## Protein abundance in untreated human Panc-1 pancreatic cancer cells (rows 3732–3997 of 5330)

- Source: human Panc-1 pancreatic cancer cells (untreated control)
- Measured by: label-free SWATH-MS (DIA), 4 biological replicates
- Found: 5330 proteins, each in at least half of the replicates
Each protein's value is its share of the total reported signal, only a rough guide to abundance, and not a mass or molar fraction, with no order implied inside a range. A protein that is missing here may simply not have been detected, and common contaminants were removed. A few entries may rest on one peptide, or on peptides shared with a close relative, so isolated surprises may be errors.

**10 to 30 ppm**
{"gene": "AARSD1", "protein_name": "Alanyl-tRNA editing protein Aarsd1"}
{"gene": "ABCB7", "protein_name": "Iron-sulfur clusters transporter ABCB7, mitochondrial"}
{"gene": "ABHD6", "protein_name": "Monoacylglycerol lipase ABHD6"}
{"gene": "ACAD8", "protein_name": "Isobutyryl-CoA dehydrogenase, mitochondrial"}
{"gene": "ACBD6", "protein_name": "Acyl-CoA-binding domain-containing protein 6"}
{"gene": "ACSS2", "protein_name": "Acetyl-coenzyme A synthetase, cytoplasmic"}
{"gene": "ADAM17", "protein_name": "Disintegrin and metalloproteinase domain-containing protein 17"}
{"gene": "AHCYL2", "protein_name": "Adenosylhomocysteinase 3"}
{"gene": "AIDA", "protein_name": "Axin interactor, dorsalization-associated protein"}
{"gene": "AK3", "protein_name": "GTP:AMP phosphotransferase AK3, mitochondrial"}
{"gene": "AKAP8", "protein_name": "A-kinase anchor protein 8"}
{"gene": "AKAP8L", "protein_name": "A-kinase anchor protein 8-like"}
{"gene": "ALDH16A1", "protein_name": "Aldehyde dehydrogenase family 16 member A1"}
{"gene": "ALG10", "protein_name": "Dol-P-Glc:Glc(2)Man(9)GlcNAc(2)-PP-Dol alpha-1,2-glucosyltransferase"}
{"gene": "ARID2", "protein_name": "AT-rich interactive domain-containing protein 2"}
{"gene": "ARK2N", "protein_name": "Protein ARK2N"}
{"gene": "ARSA", "protein_name": "Arylsulfatase A"}
{"gene": "ASB1", "protein_name": "Ankyrin repeat and SOCS box protein 1"}
{"gene": "ASCC2", "protein_name": "Activating signal cointegrator 1 complex subunit 2"}
{"gene": "ASL", "protein_name": "Argininosuccinate lyase"}
{"gene": "ATG101", "protein_name": "Autophagy-related protein 101"}
{"gene": "ATP13A1", "protein_name": "Endoplasmic reticulum transmembrane helix translocase"}
{"gene": "ATPAF1", "protein_name": "ATP synthase mitochondrial F1 complex assembly factor 1"}
{"gene": "ATPAF2", "protein_name": "ATP synthase mitochondrial F1 complex assembly factor 2"}
{"gene": "AVL9", "protein_name": "Late secretory pathway protein AVL9 homolog"}
{"gene": "B3GLCT", "protein_name": "Beta-1,3-glucosyltransferase"}
{"gene": "BAZ1B", "protein_name": "Tyrosine-protein kinase BAZ1B"}
{"gene": "BCKDHB", "protein_name": "2-oxoisovalerate dehydrogenase subunit beta, mitochondrial"}
{"gene": "BLOC1S1", "protein_name": "Biogenesis of lysosome-related organelles complex 1 subunit 1"}
{"gene": "BOLA1", "protein_name": "BolA-like protein 1"}
{"gene": "BRD4", "protein_name": "Bromodomain-containing protein 4"}
{"gene": "C15orf40", "protein_name": "UPF0235 protein C15orf40"}
{"gene": "C19orf25", "protein_name": "UPF0449 protein C19orf25"}
{"gene": "C1orf122", "protein_name": "Uncharacterized protein C1orf122"}
{"gene": "CCDC12", "protein_name": "Coiled-coil domain-containing protein 12"}
{"gene": "CCDC93", "protein_name": "Coiled-coil domain-containing protein 93"}
{"gene": "CCNH", "protein_name": "Cyclin-H"}
{"gene": "CDAN1", "protein_name": "Codanin-1"}
{"gene": "CDC16", "protein_name": "Cell division cycle protein 16 homolog"}
{"gene": "CDC23", "protein_name": "Cell division cycle protein 23 homolog"}
{"gene": "CDK9", "protein_name": "Cyclin-dependent kinase 9"}
{"gene": "CENPV", "protein_name": "Centromere protein V"}
{"gene": "CHAF1B", "protein_name": "Chromatin assembly factor 1 subunit B"}
{"gene": "CHD8", "protein_name": "Chromodomain-helicase-DNA-binding protein 8"}
{"gene": "CIAO2A", "protein_name": "Cytosolic iron-sulfur assembly component 2A"}
{"gene": "CISD3", "protein_name": "CDGSH iron-sulfur domain-containing protein 3, mitochondrial"}
{"gene": "CNOT11", "protein_name": "CCR4-NOT transcription complex subunit 11"}
{"gene": "CNOT7", "protein_name": "CCR4-NOT transcription complex subunit 7"}
{"gene": "COQ9", "protein_name": "Ubiquinone biosynthesis protein COQ9, mitochondrial"}
{"gene": "COX16", "protein_name": "Cytochrome c oxidase assembly protein COX16 homolog, mitochondrial"}
{"gene": "CSPG4", "protein_name": "Chondroitin sulfate proteoglycan 4"}
{"gene": "CTTNBP2NL", "protein_name": "CTTNBP2 N-terminal-like protein"}
{"gene": "DCAF8", "protein_name": "DDB1- and CUL4-associated factor 8"}
{"gene": "DDX52", "protein_name": "Probable ATP-dependent RNA helicase DDX52"}
{"gene": "DERL2", "protein_name": "Derlin-2"}
{"gene": "DHX34", "protein_name": "Probable ATP-dependent RNA helicase DHX34"}
{"gene": "DHX37", "protein_name": "Probable ATP-dependent RNA helicase DHX37"}
{"gene": "DPH2", "protein_name": "2-(3-amino-3-carboxypropyl)histidine synthase subunit 2"}
{"gene": "DVL1", "protein_name": "Segment polarity protein dishevelled homolog DVL-1"}
{"gene": "DYNLL2", "protein_name": "Dynein light chain 2, cytoplasmic"}
{"gene": "DYRK1B", "protein_name": "Dual specificity tyrosine-phosphorylation-regulated kinase 1B"}
{"gene": "ECE2", "protein_name": "Endothelin-converting enzyme 2 (ECE-2) (EC 3.4.24.71)"}
{"gene": "ECT2", "protein_name": "Protein ECT2"}
{"gene": "EEA1", "protein_name": "Early endosome antigen 1"}
{"gene": "EEFSEC", "protein_name": "Selenocysteine-specific elongation factor"}
{"gene": "EFHD1", "protein_name": "EF-hand domain-containing protein D1"}
{"gene": "EHBP1L1", "protein_name": "EH domain-binding protein 1-like protein 1"}
{"gene": "EHHADH", "protein_name": "Peroxisomal bifunctional enzyme"}
{"gene": "EIF2D", "protein_name": "Eukaryotic translation initiation factor 2D"}
{"gene": "EIF4E2", "protein_name": "Eukaryotic translation initiation factor 4E type 2"}
{"gene": "ELP1", "protein_name": "Elongator complex protein 1"}
{"gene": "EPPK1", "protein_name": "Epiplakin"}
{"gene": "EPS15", "protein_name": "Epidermal growth factor receptor substrate 15"}
{"gene": "ETAA1", "protein_name": "Ewing's tumor-associated antigen 1"}
{"gene": "ETFDH", "protein_name": "Electron transfer flavoprotein-ubiquinone oxidoreductase, mitochondrial"}
{"gene": "FAM177A1", "protein_name": "Protein FAM177A1"}
{"gene": "FAM20B", "protein_name": "Glycosaminoglycan xylosylkinase"}
{"gene": "FASTKD5", "protein_name": "FAST kinase domain-containing protein 5, mitochondrial"}
{"gene": "FBXW11", "protein_name": "F-box/WD repeat-containing protein 11"}
{"gene": "FMNL2", "protein_name": "Formin-like protein 2"}
{"gene": "FNTB", "protein_name": "Protein farnesyltransferase subunit beta"}
{"gene": "FTO", "protein_name": "Alpha-ketoglutarate-dependent dioxygenase FTO"}
{"gene": "GALM", "protein_name": "Galactose mutarotase"}
{"gene": "GAMT", "protein_name": "Guanidinoacetate N-methyltransferase"}
{"gene": "GATAD2A", "protein_name": "Transcriptional repressor p66-alpha"}
{"gene": "GCA", "protein_name": "Grancalcin"}
{"gene": "GDAP1", "protein_name": "Ganglioside-induced differentiation-associated protein 1"}
{"gene": "GDE1", "protein_name": "Glycerophosphodiester phosphodiesterase 1"}
{"gene": "GGCX", "protein_name": "Vitamin K-dependent gamma-carboxylase"}
{"gene": "GINS1", "protein_name": "DNA replication complex GINS protein PSF1"}
{"gene": "GLE1", "protein_name": "mRNA export factor GLE1"}
{"gene": "GNA13", "protein_name": "Guanine nucleotide-binding protein subunit alpha-13"}
{"gene": "GNAI1", "protein_name": "Guanine nucleotide-binding protein G(i) subunit alpha-1"}
{"gene": "GOLGA3", "protein_name": "Golgin subfamily A member 3"}
{"gene": "GOLPH3L", "protein_name": "Golgi phosphoprotein 3-like"}
{"gene": "GON7", "protein_name": "EKC/KEOPS complex subunit GON7"}
{"gene": "GPAT3", "protein_name": "Glycerol-3-phosphate acyltransferase 3"}
{"gene": "GPATCH11", "protein_name": "G patch domain-containing protein 11"}
{"gene": "GPATCH4", "protein_name": "G patch domain-containing protein 4"}
{"gene": "GSTM4", "protein_name": "Glutathione S-transferase Mu 4"}
{"gene": "GTF2B", "protein_name": "Transcription initiation factor IIB"}
{"gene": "GTF2H4", "protein_name": "General transcription factor IIH subunit 4"}
{"gene": "GTPBP10", "protein_name": "GTP-binding protein 10"}
{"gene": "HDHD3", "protein_name": "Haloacid dehalogenase-like hydrolase domain-containing protein 3"}
{"gene": "HECTD1", "protein_name": "E3 ubiquitin-protein ligase HECTD1"}
{"gene": "HMCES", "protein_name": "Abasic site processing protein HMCES"}
{"gene": "HMMR", "protein_name": "Hyaluronan mediated motility receptor"}
{"gene": "HPS5", "protein_name": "BLOC-2 complex member HPS5"}
{"gene": "HS2ST1", "protein_name": "Heparan sulfate 2-O-sulfotransferase 1"}
{"gene": "INPPL1", "protein_name": "Phosphatidylinositol 3,4,5-trisphosphate 5-phosphatase 2"}
{"gene": "INTS13", "protein_name": "Integrator complex subunit 13"}
{"gene": "INTS3", "protein_name": "Integrator complex subunit 3"}
{"gene": "INTS9", "protein_name": "Integrator complex subunit 9"}
{"gene": "IRF2BP2", "protein_name": "Interferon regulatory factor 2-binding protein 2"}
{"gene": "JAM3", "protein_name": "Junctional adhesion molecule C"}
{"gene": "KEAP1", "protein_name": "Kelch-like ECH-associated protein 1"}
{"gene": "KIF13A", "protein_name": "Kinesin-like protein KIF13A"}
{"gene": "KIF3A", "protein_name": "Kinesin-like protein KIF3A"}
{"gene": "KIFAP3", "protein_name": "Kinesin-associated protein 3"}
{"gene": "KMT2A", "protein_name": "Histone-lysine N-methyltransferase 2A"}
{"gene": "KRT7", "protein_name": "Keratin, type II cytoskeletal 7"}
{"gene": "LAMB1", "protein_name": "Laminin subunit beta-1"}
{"gene": "LARS2", "protein_name": "Leucine--tRNA ligase, mitochondrial"}
{"gene": "LBR", "protein_name": "Delta(14)-sterol reductase LBR"}
{"gene": "LGALSL", "protein_name": "Galectin-related protein"}
{"gene": "LIMD1", "protein_name": "LIM domain-containing protein 1"}
{"gene": "LPGAT1", "protein_name": "Acyl-CoA:lysophosphatidylglycerol acyltransferase 1"}
{"gene": "LRRC1", "protein_name": "Leucine-rich repeat-containing protein 1"}
{"gene": "LRRC8A", "protein_name": "Volume-regulated anion channel subunit LRRC8A"}
{"gene": "LSR", "protein_name": "Lipolysis-stimulated lipoprotein receptor"}
{"gene": "LTV1", "protein_name": "Protein LTV1 homolog"}
{"gene": "LYRM4", "protein_name": "LYR motif-containing protein 4"}
{"gene": "MAPK8", "protein_name": "Mitogen-activated protein kinase 8"}
{"gene": "MAPK9", "protein_name": "Mitogen-activated protein kinase 9"}
{"gene": "MARK3", "protein_name": "MAP/microtubule affinity-regulating kinase 3"}
{"gene": "MBD3", "protein_name": "Methyl-CpG-binding domain protein 3"}
{"gene": "MCAM", "protein_name": "Cell surface glycoprotein MUC18"}
{"gene": "ME3", "protein_name": "NADP-dependent malic enzyme, mitochondrial"}
{"gene": "MED18", "protein_name": "Mediator of RNA polymerase II transcription subunit 18"}
{"gene": "MEN1", "protein_name": "Menin"}
{"gene": "MEPCE", "protein_name": "7SK snRNA methylphosphate capping enzyme"}
{"gene": "MGME1", "protein_name": "Mitochondrial genome maintenance exonuclease 1"}
{"gene": "MICB", "protein_name": "MHC class I polypeptide-related sequence B"}
{"gene": "MOB2", "protein_name": "MOB kinase activator 2"}
{"gene": "MPC2", "protein_name": "Mitochondrial pyruvate carrier 2"}
{"gene": "MPDZ", "protein_name": "Multiple PDZ domain protein"}
{"gene": "MPV17", "protein_name": "Mitochondrial inner membrane protein Mpv17"}
{"gene": "MRTFA", "protein_name": "Myocardin-related transcription factor A"}
{"gene": "MT-CYB", "protein_name": "Cytochrome b"}
{"gene": "MTFP1", "protein_name": "Mitochondrial fission process protein 1"}
{"gene": "MTFR1L", "protein_name": "Mitochondrial fission regulator 1-like"}
{"gene": "MTG2", "protein_name": "Mitochondrial ribosome-associated GTPase 2"}
{"gene": "MTX3", "protein_name": "Metaxin-3"}
{"gene": "MVB12A", "protein_name": "Multivesicular body subunit 12A"}
{"gene": "NAA20", "protein_name": "N-alpha-acetyltransferase 20"}
{"gene": "NAA30", "protein_name": "N-alpha-acetyltransferase 30"}
{"gene": "NACC1", "protein_name": "Nucleus accumbens-associated protein 1"}
{"gene": "NCBP2AS2", "protein_name": "Protein NCBP2AS2"}
{"gene": "NDC1", "protein_name": "Nucleoporin NDC1"}
{"gene": "NELFCD", "protein_name": "Negative elongation factor C/D"}
{"gene": "NFIA", "protein_name": "Nuclear factor 1 A-type"}
{"gene": "NME4", "protein_name": "Nucleoside diphosphate kinase, mitochondrial"}
{"gene": "NMI", "protein_name": "N-myc-interactor"}
{"gene": "NOA1", "protein_name": "Nitric oxide-associated protein 1"}
{"gene": "NSD3", "protein_name": "Histone-lysine N-methyltransferase NSD3"}
{"gene": "NSMCE2", "protein_name": "E3 SUMO-protein ligase NSE2"}
{"gene": "NSRP1", "protein_name": "Nuclear speckle splicing regulatory protein 1"}
{"gene": "NT5C3A", "protein_name": "Cytosolic 5'-nucleotidase 3A"}
{"gene": "OARD1", "protein_name": "ADP-ribose glycohydrolase OARD1"}
{"gene": "OCLN", "protein_name": "Occludin"}
{"gene": "OGFR", "protein_name": "Opioid growth factor receptor"}
{"gene": "PARG", "protein_name": "Poly(ADP-ribose) glycohydrolase"}
{"gene": "PCCA", "protein_name": "Propionyl-CoA carboxylase alpha chain, mitochondrial"}
{"gene": "PCYOX1L", "protein_name": "Prenylcysteine oxidase 1-like"}
{"gene": "PDLIM4", "protein_name": "PDZ and LIM domain protein 4"}
{"gene": "PDRG1", "protein_name": "p53 and DNA damage-regulated protein 1"}
{"gene": "PDXP", "protein_name": "Chronophin"}
{"gene": "PEDS1", "protein_name": "Plasmanylethanolamine desaturase 1"}
{"gene": "PIN4", "protein_name": "Peptidyl-prolyl cis-trans isomerase NIMA-interacting 4"}
{"gene": "PIP5K1A", "protein_name": "Phosphatidylinositol 4-phosphate 5-kinase type-1 alpha"}
{"gene": "PKN1", "protein_name": "Serine/threonine-protein kinase N1"}
{"gene": "PKN2", "protein_name": "Serine/threonine-protein kinase N2"}
{"gene": "PLAA", "protein_name": "Phospholipase A-2-activating protein"}
{"gene": "PLCG1", "protein_name": "1-phosphatidylinositol 4,5-bisphosphate phosphodiesterase gamma-1"}
{"gene": "PMM1", "protein_name": "Phosphomannomutase 1"}
{"gene": "POLA2", "protein_name": "DNA polymerase alpha subunit B"}
{"gene": "POLD3", "protein_name": "DNA polymerase delta subunit 3"}
{"gene": "POLE", "protein_name": "DNA polymerase epsilon catalytic subunit A"}
{"gene": "POLR2C", "protein_name": "DNA-directed RNA polymerase II subunit RPB3"}
{"gene": "POLR3A", "protein_name": "DNA-directed RNA polymerase III subunit RPC1"}
{"gene": "POLR3C", "protein_name": "DNA-directed RNA polymerase III subunit RPC3"}
{"gene": "PPP1R9B", "protein_name": "Neurabin-2"}
{"gene": "PRNP", "protein_name": "Major prion protein"}
{"gene": "PRORP", "protein_name": "Mitochondrial ribonuclease P catalytic subunit"}
{"gene": "PSME3IP1", "protein_name": "PSME3-interacting protein"}
{"gene": "PTPN2", "protein_name": "Tyrosine-protein phosphatase non-receptor type 2"}
{"gene": "PUM2", "protein_name": "Pumilio homolog 2"}
{"gene": "RALBP1", "protein_name": "RalA-binding protein 1"}
{"gene": "RARS2", "protein_name": "Probable arginine--tRNA ligase, mitochondrial"}
{"gene": "RBM10", "protein_name": "RNA-binding protein 10"}
{"gene": "RBM24", "protein_name": "RNA-binding protein 24"}
{"gene": "RBM27", "protein_name": "RNA-binding protein 27"}
{"gene": "RBM7", "protein_name": "RNA-binding protein 7"}
{"gene": "RBMS1", "protein_name": "RNA-binding motif, single-stranded-interacting protein 1"}
{"gene": "RELCH", "protein_name": "RAB11-binding protein RELCH"}
{"gene": "REPS1", "protein_name": "RalBP1-associated Eps domain-containing protein 1"}
{"gene": "RFLNB", "protein_name": "Refilin-B"}
{"gene": "RING1", "protein_name": "E3 ubiquitin-protein ligase RING1"}
{"gene": "RIOK1", "protein_name": "Serine/threonine-protein kinase RIO1"}
{"gene": "RNASEH2B", "protein_name": "Ribonuclease H2 subunit B"}
{"gene": "RPAP1", "protein_name": "RNA polymerase II-associated protein 1"}
{"gene": "RPF1", "protein_name": "Ribosome production factor 1"}
{"gene": "RRP8", "protein_name": "Ribosomal RNA-processing protein 8"}
{"gene": "SAMD1", "protein_name": "Sterile alpha motif domain-containing protein 1"}
{"gene": "SAP18", "protein_name": "Histone deacetylase complex subunit SAP18"}
{"gene": "SCD", "protein_name": "Stearoyl-CoA desaturase"}
{"gene": "SCYL2", "protein_name": "SCY1-like protein 2"}
{"gene": "SEC22A", "protein_name": "Vesicle-trafficking protein SEC22a"}
{"gene": "SELENOS", "protein_name": "Selenoprotein S"}
{"gene": "SEPTIN8", "protein_name": "Septin-8"}
{"gene": "SERINC1", "protein_name": "Serine incorporator 1"}
{"gene": "SLAIN2", "protein_name": "SLAIN motif-containing protein 2"}
{"gene": "SLBP", "protein_name": "Histone RNA hairpin-binding protein"}
{"gene": "SLC12A2", "protein_name": "Solute carrier family 12 member 2"}
{"gene": "SLC25A20", "protein_name": "Mitochondrial carnitine/acylcarnitine carrier protein"}
{"gene": "SLC25A25", "protein_name": "Mitochondrial adenyl nucleotide antiporter SLC25A25"}
{"gene": "SLC33A1", "protein_name": "Acetyl-coenzyme A transporter 1"}
{"gene": "SLC5A6", "protein_name": "Sodium-dependent multivitamin transporter"}
{"gene": "SMAD1", "protein_name": "Mothers against decapentaplegic homolog 1"}
{"gene": "SMARCD1", "protein_name": "SWI/SNF-related matrix-associated actin-dependent regulator of chromatin subfamily D member 1"}
{"gene": "SMDT1", "protein_name": "Essential MCU regulator, mitochondrial"}
{"gene": "SMPD1", "protein_name": "Sphingomyelin phosphodiesterase"}
{"gene": "SNX15", "protein_name": "Sorting nexin-15"}
{"gene": "SPATA20", "protein_name": "Spermatogenesis-associated protein 20"}
{"gene": "SPECC1", "protein_name": "Cytospin-B"}
{"gene": "SPIN1", "protein_name": "Spindlin-1"}
{"gene": "SPTLC2", "protein_name": "Serine palmitoyltransferase 2"}
{"gene": "STAG2", "protein_name": "Cohesin subunit SA-2"}
{"gene": "STRN", "protein_name": "Striatin"}
{"gene": "STX4", "protein_name": "Syntaxin-4"}
{"gene": "STX5", "protein_name": "Syntaxin-5"}
{"gene": "TAF9", "protein_name": "Transcription initiation factor TFIID subunit 9"}
{"gene": "TAX1BP1", "protein_name": "Tax1-binding protein 1"}
{"gene": "TBC1D13", "protein_name": "TBC1 domain family member 13"}
{"gene": "TELO2", "protein_name": "Telomere length regulation protein TEL2 homolog"}
{"gene": "TOP3A", "protein_name": "DNA topoisomerase 3-alpha"}
{"gene": "TRIM3", "protein_name": "Tripartite motif-containing protein 3"}
{"gene": "TRMT2A", "protein_name": "tRNA (uracil-5-)-methyltransferase homolog A"}
{"gene": "TRRAP", "protein_name": "Transformation/transcription domain-associated protein"}
{"gene": "TSC22D2", "protein_name": "TSC22 domain family protein 2"}
{"gene": "TWSG1", "protein_name": "Twisted gastrulation protein homolog 1"}
{"gene": "TXN2", "protein_name": "Thioredoxin, mitochondrial"}
{"gene": "UBQLN2", "protein_name": "Ubiquilin-2"}
{"gene": "UFSP2", "protein_name": "Ufm1-specific protease 2"}
{"gene": "UHRF1", "protein_name": "E3 ubiquitin-protein ligase UHRF1"}
{"gene": "USP47", "protein_name": "Ubiquitin carboxyl-terminal hydrolase 47"}
{"gene": "USP9X", "protein_name": "Ubiquitin carboxyl-terminal hydrolase 9X"}
{"gene": "VPS39", "protein_name": "Vam6/Vps39-like protein"}
{"gene": "WDR13", "protein_name": "WD repeat-containing protein 13"}
{"gene": "WDR26", "protein_name": "WD repeat-containing protein 26"}
{"gene": "WDR44", "protein_name": "WD repeat-containing protein 44"}
{"gene": "XPO6", "protein_name": "Exportin-6"}
{"gene": "YBX2", "protein_name": "Y-box-binding protein 2"}
{"gene": "YIF1B", "protein_name": "Protein YIF1B"}
{"gene": "ZDHHC24", "protein_name": "Probable palmitoyltransferase ZDHHC24"}
{"gene": "ZFAND1", "protein_name": "AN1-type zinc finger protein 1"}